PF3D7_1210300 (Proteasome assembly chaperone 4) in Plasmodium falciparum

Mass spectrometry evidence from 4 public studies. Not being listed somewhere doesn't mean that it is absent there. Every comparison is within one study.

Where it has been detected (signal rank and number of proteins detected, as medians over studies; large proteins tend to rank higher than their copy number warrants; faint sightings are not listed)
• cultured cells: no. 1300 of 3800 (2 studies, 1200 to 1400)
• asexual blood stage (Plasmodium falciparum with Homo sapiens): no. 2000 of 5900 (1 study)

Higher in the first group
• GID1 knockout vs wild type [Plasmodium falciparum parasites in cultured human red blood cells, whole cell lysate]: 1.8× (n=5)
• GID2 knockout vs wild type [Plasmodium falciparum parasites in cultured human red blood cells, whole cell lysate]: 2.3× (n=5)

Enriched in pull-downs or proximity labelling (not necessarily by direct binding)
• PfSAMS-GFP-BirA pull-down vs wild-type NF54 control pull-down [streptavidin pull-downs from schizont-stage Plasmodium falciparum NF54 parasites cultured in human erythrocytes]: quantified only in PfSAMS BioID (n=3)